**Zea mays ZEAMMB73_Zm00001d008573, Calmodulin protein 2, touch-induced [K7UU06]**

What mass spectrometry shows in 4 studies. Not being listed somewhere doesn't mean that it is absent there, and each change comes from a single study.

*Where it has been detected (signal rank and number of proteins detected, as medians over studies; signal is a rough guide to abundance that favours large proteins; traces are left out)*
* leaf; no. 580 of 1700 (1 study)
* leaf (Zea mays with Bipolaris maydis); no. 450 of 680 (1 study)
* root; no. 3600 of 5200 (1 study)

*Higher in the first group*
* drought (10 days) vs well-watered, in inbred B73 — RuBisCO-depleted leaf extracts of maize inbred B73 — 1.9-fold (n=3)
* drought (40% field capacity) vs ambient moisture (80% field capacity), both with autoclaved inoculum — roots of greenhouse-grown maize plants inoculated with Andropogon virginicus soil rhizobiota — 2.7-fold (n=3)

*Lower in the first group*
* water stress vs well-watered — leaves of drought-sensitive popcorn inbred line L61 (Zea mays var. everta) — 2.1-fold (n=3)